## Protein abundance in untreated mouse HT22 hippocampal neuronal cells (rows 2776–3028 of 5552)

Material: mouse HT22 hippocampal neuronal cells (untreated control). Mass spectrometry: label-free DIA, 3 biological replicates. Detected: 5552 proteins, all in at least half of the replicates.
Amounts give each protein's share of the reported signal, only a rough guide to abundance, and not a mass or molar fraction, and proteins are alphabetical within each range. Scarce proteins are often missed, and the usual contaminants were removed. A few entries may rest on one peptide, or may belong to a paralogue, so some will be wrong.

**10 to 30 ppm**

| gene name | protein |
| --- | --- |
| Aarsd1 | Alanyl-tRNA editing protein Aarsd1 |
| Abcb7 | Iron-sulfur clusters transporter ABCB7, mitochondrial |
| Abi1 | Abl interactor 1 |
| Ablim1 | Actin-binding LIM protein 1 |
| Acap2 | Arf-GAP with coiled-coil, ANK repeat and PH domain-containing protein 2 |
| Acsl5 | Long-chain-fatty-acid--CoA ligase 5 |
| Acss2 | Acetyl-coenzyme A synthetase, cytoplasmic |
| Acyp1 | Acylphosphatase-1 |
| Aebp1 | Adipocyte enhancer-binding protein 1 |
| Afg2a | ATPase family gene 2 protein homolog A |
| Ago2 | Protein argonaute-2 |
| Ahcyl2 | Putative adenosylhomocysteinase 3 |
| Akr1c13 | Aldo-keto reductase family 1 member C13 |
| Aldh16a1 | Aldehyde dehydrogenase family 16 member A1 |
| Amot | Angiomotin |
| Ampd2 | AMP deaminase 2 |
| Anapc5 | Anaphase-promoting complex subunit 5 |
| Ank2 | Ankyrin-2 |
| Ankh | Mineralization regulator ANKH |
| Ankrd54 | Ankyrin repeat domain-containing protein 54 |
| Anln | Anillin |
| Apbb1ip | Amyloid beta A4 precursor protein-binding family B member 1-interacting protein |
| Apool | MICOS complex subunit Mic27 |
| Araf | Serine/threonine-protein kinase A-Raf |
| Arid1a | AT-rich interactive domain-containing protein 1A |
| Arl6 | ADP-ribosylation factor-like protein 6 |
| Asap1 | Arf-GAP with SH3 domain, ANK repeat and PH domain-containing protein 1 |
| Ascc1 | Activating signal cointegrator 1 complex subunit 1 |
| Ascc2 | Activating signal cointegrator 1 complex subunit 2 |
| Ascc3 | Activating signal cointegrator 1 complex subunit 3 |
| Ash2l | Set1/Ash2 histone methyltransferase complex subunit ASH2 |
| Aspscr1 | Tether containing UBX domain for GLUT4 |
| Atp11c | Phospholipid-transporting ATPase 11C |
| Atp6ap1 | V-type proton ATPase subunit S1 |
| Atp6v1f | V-type proton ATPase subunit F |
| Atpaf2 | ATP synthase mitochondrial F1 complex assembly factor 2 |
| Aup1 | Lipid droplet-regulating VLDL assembly factor AUP1 |
| Bdh2 | Dehydrogenase/reductase SDR family member 6 |
| Bnip1 | Vesicle transport protein SEC20 |
| Cavin3 | Caveolae-associated protein 3 |
| Ccdc32 | Coiled-coil domain-containing protein 32 |
| Ccnh | Cyclin-H |
| Cd2ap | CD2-associated protein |
| Cdca3 | Cell division cycle-associated protein 3 |
| Cdk7 | Cyclin-dependent kinase 7 |
| Cdv3 | Protein CDV3 |
| Chmp1a | Charged multivesicular body protein 1a |
| Ciao2b | Cytosolic iron-sulfur assembly component 2B |
| Ciapin1 | Anamorsin |
| Cisd2 | CDGSH iron-sulfur domain-containing protein 2 |
| Clasp1 | CLIP-associating protein 1 |
| Cmas | N-acylneuraminate cytidylyltransferase |
| Cnnm3 | Metal transporter CNNM3 |
| Cnot10 | CCR4-NOT transcription complex subunit 10 |
| Cnpy4 | Protein canopy homolog 4 |
| Cog4 | Conserved oligomeric Golgi complex subunit 4 |
| Commd5 | COMM domain-containing protein 5 |
| Coq9 | Ubiquinone biosynthesis protein COQ9, mitochondrial |
| Cpe | Carboxypeptidase E |
| Creb1 | Cyclic AMP-responsive element-binding protein 1 |
| Crlf3 | Cytokine receptor-like factor 3 |
| Csnk1d | Casein kinase I isoform delta |
| Dcun1d1 | DCN1-like protein 1 |
| Ddx47 | Probable ATP-dependent RNA helicase DDX47 |
| Dgat1 | Diacylglycerol O-acyltransferase 1 |
| Dhrs7b | Dehydrogenase/reductase SDR family member 7B |
| Dhrsx | Polyprenol dehydrogenase |
| Dhx33 | ATP-dependent RNA helicase DHX33 |
| Dock1 | Dedicator of cytokinesis protein 1 |
| Dock5 | Dedicator of cytokinesis protein 5 |
| Dock9 | Dedicator of cytokinesis protein 9 |
| Dop1b | Protein DOP1B |
| Echdc3 | Enoyl-CoA hydratase domain-containing protein 3, mitochondrial |
| Edem3 | ER degradation-enhancing alpha-mannosidase-like protein 3 |
| Efemp1 | EGF-containing fibulin-like extracellular matrix protein 1 |
| Efr3a | Protein EFR3 homolog A |
| Eif2b1 | Translation initiation factor eIF2B subunit alpha |
| Eif3j2 | Eukaryotic translation initiation factor 3 subunit J-B |
| Emc10 | ER membrane protein complex subunit 10 |
| Epb41l1 | Band 4.1-like protein 1 |
| Epha2 | Ephrin type-A receptor 2 |
| Erbin | Erbin |
| Exosc4 | Exosome complex component RRP41 |
| Fadd | FAS-associated death domain protein |
| Fam234a | Protein FAM234A |
| Fam91a1 | Protein FAM91A1 |
| Fanci | Fanconi anemia group I protein homolog |
| Fastkd2 | FAST kinase domain-containing protein 2, mitochondrial |
| Fbxw8 | F-box/WD repeat-containing protein 8 |
| Fndc3b | Fibronectin type III domain-containing protein 3B |
| Fnta | Protein farnesyltransferase/geranylgeranyltransferase type-1 subunit alpha |
| Fntb | Protein farnesyltransferase subunit beta |
| Gabpa | GA-binding protein alpha chain |
| Gapvd1 | GTPase-activating protein and VPS9 domain-containing protein 1 |
| Gatd1 | Glutamine amidotransferase-like class 1 domain-containing protein 1 |
| Gcc2 | GRIP and coiled-coil domain-containing protein 2 |
| Gfm2 | Ribosome-releasing factor 2, mitochondrial |
| Ggh | Gamma-glutamyl hydrolase |
| Glce | D-glucuronyl C5-epimerase |
| Glrx2 | Glutaredoxin-2, mitochondrial |
| Gnptab | N-acetylglucosamine-1-phosphotransferase subunits alpha/beta |
| Gpr22 | G-protein coupled receptor 22 |
| Gpr89 | Golgi pH regulator |
| Gprc5a | Retinoic acid-induced protein 3 |
| Grn | Progranulin |
| Gtf3c5 | General transcription factor 3C polypeptide 5 |
| Guk1 | Guanylate kinase |
| Haus3 | HAUS augmin-like complex subunit 3 |
| Hdac2 | Histone deacetylase 2 |
| Heatr5b | HEAT repeat-containing protein 5B |
| Hgs | Hepatocyte growth factor-regulated tyrosine kinase substrate |
| Hras | GTPase HRas |
| Hspa13 | Heat shock 70 kDa protein 13 |
| Hspa14 | Heat shock 70 kDa protein 14 |
| Ikbip | Inhibitor of nuclear factor kappa-B kinase-interacting protein |
| Iqgap2 | Ras GTPase-activating-like protein IQGAP2 |
| Irf2bpl | Probable E3 ubiquitin-protein ligase IRF2BPL |
| Isg20l2 | Interferon-stimulated 20 kDa exonuclease-like 2 |
| Kcnab2 | Voltage-gated potassium channel subunit beta-2 |
| Kdsr | 3-ketodihydrosphingosine reductase |
| Kif20a | Kinesin-like protein KIF20A |
| Kif3b | Kinesin-like protein KIF3B |
| Kirrel1 | Kin of IRRE-like protein 1 |
| Larp1 | La-related protein 1 |
| Lgals3bp | Galectin-3-binding protein |
| Lpcat1 | Lysophosphatidylcholine acyltransferase 1 |
| Lrch2 | Leucine-rich repeat and calponin homology domain-containing protein 2 |
| Lrrc20 | Leucine-rich repeat-containing protein 20 |
| Lrrfip1 | Leucine-rich repeat flightless-interacting protein 1 |
| Lrrfip2 | Leucine-rich repeat flightless-interacting protein 2 |
| Lsg1 | Large subunit GTPase 1 homolog |
| Lyrm4 | LYR motif-containing protein 4 |
| Maea | E3 ubiquitin-protein transferase MAEA |
| Man2c1 | Alpha-mannosidase 2C1 |
| Map1b | Microtubule-associated protein 1B |
| Mccc2 | Methylcrotonoyl-CoA carboxylase beta chain, mitochondrial |
| Mea1 | Male-enhanced antigen 1 |
| Med22 | Mediator of RNA polymerase II transcription subunit 22 |
| Micu1 | Calcium uptake protein 1, mitochondrial |
| Mmab | Corrinoid adenosyltransferase MMAB |
| Mob2 | MOB kinase activator 2 |
| Morc2a | ATPase MORC2A |
| Mrpl45 | Large ribosomal subunit protein mL45 |
| Mrps17 | Small ribosomal subunit protein uS17m |
| Mrps24 | Small ribosomal subunit protein uS3m |
| Mtx1 | Metaxin-1 |
| Nadk | NAD kinase |
| Nat2 | Arylamine N-acetyltransferase 2 |
| Ncdn | Neurochondrin |
| Ndrg3 | Protein NDRG3 |
| Nelfb | Negative elongation factor B |
| Nfat5 | Nuclear factor of activated T-cells 5 |
| Nfic | Nuclear factor 1 C-type |
| Nfix | Nuclear factor 1 X-type |
| Nisch | Nischarin |
| Nup35 | Nucleoporin NUP35 |
| Nup50 | Nuclear pore complex protein Nup50 |
| Nxt1 | NTF2-related export protein 1 |
| Orc1 | Origin recognition complex subunit 1 |
| Os9 | Protein OS-9 |
| Otud6b | Deubiquitinase OTUD6B |
| Otud7b | OTU domain-containing protein 7B |
| Oxa1l | Mitochondrial inner membrane protein OXA1L |
| Parn | Poly(A)-specific ribonuclease PARN |
| Pdcl3 | Phosducin-like protein 3 |
| Pdp1 | [Pyruvate dehydrogenase [acetyl-transferring]]-phosphatase 1, mitochondrial |
| Pex16 | Peroxisomal membrane protein PEX16 |
| Phf10 | PHD finger protein 10 |
| Pi4ka | Phosphatidylinositol 4-kinase alpha |
| Pigt | GPI-anchor transamidase component PIGT |
| Pih1d1 | PIH1 domain-containing protein 1 |
| Pik3r4 | Phosphoinositide 3-kinase regulatory subunit 4 |
| Pip4p1 | Type 1 phosphatidylinositol 4,5-bisphosphate 4-phosphatase |
| Plrg1 | Pleiotropic regulator 1 |
| Plxna1 | Plexin-A1 |
| Pnpla2 | Patatin-like phospholipase domain-containing protein 2 |
| Pofut2 | GDP-fucose protein O-fucosyltransferase 2 |
| Ppm1a | Protein phosphatase 1A |
| Ppp2r5a | Serine/threonine-protein phosphatase 2A 56 kDa regulatory subunit alpha isoform |
| Ppp4r1 | Serine/threonine-protein phosphatase 4 regulatory subunit 1 |
| Ppp4r3a | Serine/threonine-protein phosphatase 4 regulatory subunit 3A |
| Prcp | Lysosomal Pro-X carboxypeptidase |
| Prkra | Interferon-inducible double-stranded RNA-dependent protein kinase activator A |
| Prpf38b | Pre-mRNA-splicing factor 38B |
| Prpf39 | Pre-mRNA-processing factor 39 |
| Prrc1 | Protein PRRC1 |
| Psenen | Gamma-secretase subunit PEN-2 |
| Psme4 | Proteasome activator complex subunit 4 |
| Ptp4a2 | Protein tyrosine phosphatase type IVA 2 |
| Ptpmt1 | Phosphatidylglycerophosphatase and protein-tyrosine phosphatase 1 |
| Pxk | PX domain-containing protein kinase-like protein |
| Qki | KH domain-containing RNA-binding protein QKI |
| Qrich1 | Transcriptional regulator QRICH1 |
| Qsox2 | Sulfhydryl oxidase 2 |
| Rab31 | Ras-related protein Rab-31 |
| Rad21 | Double-strand-break repair protein rad21 homolog |
| Rae1 | mRNA export factor |
| Rcor1 | REST corepressor 1 |
| Rgs10 | Regulator of G-protein signaling 10 |
| Rnf2 | E3 ubiquitin-protein ligase RING2 |
| Rpf2 | Ribosome production factor 2 homolog |
| Rpl39 | Large ribosomal subunit protein eL39 |
| Sccpdh | Saccharopine dehydrogenase-like oxidoreductase |
| Sfxn2 | Sideroflexin-2 |
| Sh3pxd2b | SH3 and PX domain-containing protein 2B |
| Slc25a42 | Mitochondrial coenzyme A transporter SLC25A42 |
| Slc30a5 | Proton-coupled zinc antiporter SLC30A5 |
| Slc31a1 | High affinity copper uptake protein 1 |
| Smpd4 | Sphingomyelin phosphodiesterase 4 |
| Snw1 | SNW domain-containing protein 1 |
| Sos1 | Son of sevenless homolog 1 |
| Srgap2 | SLIT-ROBO Rho GTPase-activating protein 2 |
| Ssu72 | RNA polymerase II subunit A C-terminal domain phosphatase SSU72 |
| Stam | Signal transducing adapter molecule 1 |
| Stambpl1 | AMSH-like protease |
| Stk10 | Serine/threonine-protein kinase 10 |
| Synj2bp | Synaptojanin-2-binding protein |
| Tagln3 | Transgelin-3 |
| Tanc1 | Protein TANC1 |
| Tap2 | Antigen peptide transporter 2 |
| Tbc1d8b | TBC1 domain family member 8B |
| Tbk1 | Serine/threonine-protein kinase TBK1 |
| Tbl3 | Transducin beta-like protein 3 |
| Tes | Testin |
| Thoc2 | THO complex subunit 2 |
| Timm17b | Mitochondrial import inner membrane translocase subunit Tim17-B |
| Timm21 | Mitochondrial import inner membrane translocase subunit Tim21 |
| Tmem101 | Transmembrane protein 101 |
| Tmem214 | Transmembrane protein 214 |
| Tmx2 | Thioredoxin-related transmembrane protein 2 |
| Tram2 | Translocating chain-associated membrane protein 2 |
| Trappc4 | Trafficking protein particle complex subunit 4 |
| Trmt11 | tRNA (guanine(10)-N(2))-methyltransferase TRMT11 |
| Ttc27 | Tetratricopeptide repeat protein 27 |
| Ttc39b | Tetratricopeptide repeat protein 39B |
| Txnip | Thioredoxin-interacting protein |
| Uap1 | UDP-N-acetylhexosamine pyrophosphorylase |
| Ube2g2 | Ubiquitin-conjugating enzyme E2 G2 |
| Uprt | Uracil phosphoribosyltransferase homolog |
| Uqcc3 | Ubiquinol-cytochrome-c reductase complex assembly factor 3 |
| Urb1 | Nucleolar pre-ribosomal-associated protein 1 |
| Use1 | Vesicle transport protein USE1 |
| Vps25 | Vacuolar protein-sorting-associated protein 25 |
| Wars2 | Tryptophan--tRNA ligase, mitochondrial |
| Wdfy3 | WD repeat and FYVE domain-containing protein 3 |
| Wdr37 | WD repeat-containing protein 37 |
| Wdr90 | WD repeat-containing protein 90 |
| Wfs1 | Wolframin |
| Wnk1 | Serine/threonine-protein kinase WNK1 |
| Yme1l1 | ATP-dependent zinc metalloprotease YME1L1 |
| Zbtb8os | Protein archease |
| Zc3h11a | Zinc finger CCCH domain-containing protein 11A |
| Znf131 | Zinc finger protein 131 |